Bacteroides thetaiotaomicron GTPase Obg (obg) [Q89ZI9]

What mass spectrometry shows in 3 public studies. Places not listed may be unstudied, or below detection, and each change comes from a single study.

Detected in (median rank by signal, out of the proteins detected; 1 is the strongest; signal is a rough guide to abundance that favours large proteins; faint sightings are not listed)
cultured cells (Bacteroides thetaiotaomicron with Agathobacter rectalis) | no. 820 of 2000 (1 study)
cultured cells | no. 880 of 2000 (3 studies, 760 to 1000)

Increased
BT1221 (G6PDH) deletion vs wild type [whole cells of Bacteroides thetaiotaomicron VPI-5482]: 1.9× (n=6)